Title: PIN like domain-containing protein (PP_3067) in Pseudomonas putida

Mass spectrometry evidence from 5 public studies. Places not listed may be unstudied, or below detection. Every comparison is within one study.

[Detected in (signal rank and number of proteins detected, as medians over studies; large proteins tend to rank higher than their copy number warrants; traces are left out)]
* cultured cells	rank 1400 of 2300 (4 studies, 1200 to 2000)

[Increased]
* 0.2 mM NaF vs no NaF in crcB deletion [Pseudomonas putida KT2440 cells in early exponential growth]: 1.8-fold (n=3)

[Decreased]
* acetate vs glucose as carbon source [Pseudomonas putida KT2440 wild-type strain cultures]: 2.8-fold (n=3)